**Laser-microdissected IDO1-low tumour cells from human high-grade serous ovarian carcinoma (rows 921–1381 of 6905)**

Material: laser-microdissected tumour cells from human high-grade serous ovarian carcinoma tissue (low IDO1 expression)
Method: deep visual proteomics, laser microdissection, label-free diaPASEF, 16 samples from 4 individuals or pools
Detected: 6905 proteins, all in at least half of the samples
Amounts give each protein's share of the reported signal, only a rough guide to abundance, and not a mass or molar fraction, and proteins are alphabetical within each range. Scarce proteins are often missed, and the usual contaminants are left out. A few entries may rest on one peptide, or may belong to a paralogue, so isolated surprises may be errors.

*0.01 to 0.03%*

ABCF1
ABHD16A
ACAA1
ACAA2
ACAD9
ACLY
ACTL6A
ACTR1A
ACY1
ADAM10
ADAR
ADK
ADSS2
AFG3L2
AGRN
AIP
AK3
ALDH4A1
ALDOC
AP2M1
APOO
ARGLU1
ARL8B
ASPH
ATG3
ATP2B4
ATP5F1E/ATP5F1EP2
ATP6V1B1
ATP6V1C1
ATP6V1E1
ATP6V1G1
ATP6V1H
BACC1
BAX
BCLAF1
BLMH
BLTP2
BLVRA
BROX
BTF3L4
BZW2
C19orf67
CACYBP
CAPRIN1
CARS1
CBR3
CBX3
CD2BP2
CD63
CDV3
CELF1
CHD4
CHMP4B
CIRBP
CISD2
CKMT1A
CLNS1A
CLTA
CMBL
CMPK1
CMPK2
CNP
COASY
COL12A1
COL18A1
COLGALT1
COMT
COPG1
COTL1
COX7A2
CPSF6
CSK
CSNK2B
CTBP2
CTSC
CYB5R1
CYC1
CYRIB
DAZAP1
DCPS
DCTN2
DDAH1
DDRGK1
DDX23
DDX27
DDX46
DDX47
DDX50
DECR1
DHCR7
DMD
DNAJB1
DNAJB11
DNM2
DPY30
DPYSL3
DR1
DSTN
DUSP23
DYNC1I2
EBNA1BP2
EEF1E1
EFTUD2
EIF1AY/EIF1AX
EIF2AK2
EIF2B3
EIF3F
EIF3G
EIF3I
EIF3J
ELOB
EML4
EML5
EPB41L2
EPCAM
ERAP1
ERH
ERLIN2
ERO1A
ESYT2
ETFA
EXOC3L4
F11R
FAN1
FASN
FBP1
FKBP10
FKBP9
FN1
FRMD4B
FSCN1
FUBP3
FUCA1
GALE
GALM
GARS1
GBF1
GC
GCA
GCN1
GFPT1
GLRX3
GMDS
GMPPB
GNAI3
GOLM1
GPS1
GRHPR
GSDMD
GSPT1
GUSB
HBA1
HCFC1
HEATR1
HEBP1
HEXA
HEXB
HGS
HINT1
HINT2
HMGB3
HMGCL
HNRNPH2
HNRNPUL1
HPCAL1
HPRT1
HSD17B12
HSP90AB2P
HYI
IARS2
IDH3A
IDH3G
IFIT3
IGF2BP2
IGHG2
IGHG4
IGHM
IGKV3-15
IGKV3-20
IL4I1
IPO4
IPO7
IRF2BPL
ISOC1
ITGB1
JPT2
KARS1
KLHL14
KPNA1
KPNA4
KRAS
KRR1
KTN1
LACTB2
LAMA5
LAMC1
LAMTOR1
LARS1
LBR
LIN7C
LONP1
LSM6
LTA4H
LUC7L3
LYPLA2
LYZ
MAGED2
MAPK3
MCCC1
MCCC2
MCM4
MCM6
ME2
MESD
MON1A
MPST
MRI1
MRPL12
MSH2
MSH6
MTDH
MUC16
MYADM
MYBBP1A
MYEF2
MYH14
MYLK
NACA
NANS
NAPRT
NARS2
NAT10
NDUFB10
NDUFB11
NDUFC2
NDUFS1
NDUFV1
NFIC
NHP2
NIBAN2
NIT1
NME3
NMT1
NOC2L
NOLC1
NPEPL1
NPEPPS
NPTN
NSFL1C
NSUN2
NUCB1
NUDC
NUDCD2
NUP210
OAS2
OGFR
ORM2
OSGEP
P4HA1
PABPC4
PACS1
PAPSS1
PCYT1A
PDAP1
PDHB
PDXDC1
PELP1
PEPD
PFDN2
PFDN6
PFN2
PGK2
PGM2
PGM3
PHF5A
PIN1
PIP4K2C
PITRM1
PKLR
PKP2
PLCH1
PLD3
PLOD3
PLP2
PMVK
PNN
PNPT1
POLD1
PON2
POR
PPCS
PPL
PPME1
PPP2R1A
PRCP
PRKACA
PRKAR1A
PRMT5
PRPF6
PSMB10
PSMB3
PSMB7
PSMC2
PSMD1
PSMD13
PSMD3
PSMD5
PSMD7
PSMD8
PSMD9
PTBP2
PTDSS1
PTER
PTGR1
QDPR
RAB14
RAB5C
RAB8A
RAD23A
RAD50
RANGAP1
RAVER1
RBM10
RBM12
RBM25
RBM4B
RBP1
RDH14
RER1
RHEB
RIGI
RMDN3
RNF40
RO60
RPA3
RPL36AL
RPL39/RPL39P5
RPS21
RPS23
RPS24
RPS27L
RRAS
RRS1
RTCB
RTRAF
S100A1
SACM1L
SARS1
SART3
SCP2
SCRIB
SDHB
SEC24C
SEC31A
SELENOH
SEPTIN2
SEPTIN7
SEPTIN9
SF3B6
SIGMAR1
SLC25A1
SLC25A11
SLC25A22
SLC25A4
SMAD2
SMARCA4
SMARCA5
SMARCC1
SMARCC2
SMC1A
SMS
SMU1
SNRNP40
SNX2
SNX20
SON
SP100
SPCS2
SPR
SQOR
SQSTM1
SREK1
SRM
SRPRA
SRPRB
SRSF9
STING1
SUCLG1
SUCO
SULT1A1
SUMO2
SYNGR2
TBCA
TBCB
TBCC
TBL1XR1
TCEA1
TCERG1
TECR
TES
TIA1
TIMM13
TIMM9
TM9SF4
TMA7
TMCO1
TMED5
TMEM33
TMEM43
TMEM97
TNFAIP2
TOMM20
TOMM34
TOP1
TOP2B
TP53BP1
TP53I3
TPM2
TPR
TRA2A
TRAPPC3
TSFM
TSN
TSNAX
TTLL12
TUT4
TWF1
TWF2
TXNDC12
TYMP
UBA2
UBA3
UBE2E2
UBE2L3
UBE2L6
UBE2M
UBE2V1
UBR4
UFC1
UGP2
UMPS
UPF1
UQCRB
UQCRC2
USO1
USP39
USP7
VAPA
VAT1
VAV3
VDAC3
VPS29
VTA1
WBP11
WDR18
WDR77
XPOT
XRN2
YARS1
YBX3
ZRANB2